# Rv2632c (Uncharacterized protein Rv2632c) in Mycobacterium tuberculosis [P9WL61]

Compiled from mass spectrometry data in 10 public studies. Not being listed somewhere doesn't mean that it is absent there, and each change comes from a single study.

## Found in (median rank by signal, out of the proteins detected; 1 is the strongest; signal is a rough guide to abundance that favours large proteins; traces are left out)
- cultured cells | #800 of 2100 (10 studies, middle half 340 to 1100)

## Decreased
- corramycin (0.125x MIC, 5 d) vs DMSO, in Mycobacterium tuberculosis H37Ra cells grown in 7H9 medium with OADC: 3.5× (n=4)
- streptomycin and telaprevir vs streptomycin alone, in cell pellets of Mycobacterium tuberculosis cultures: 2× (n=3)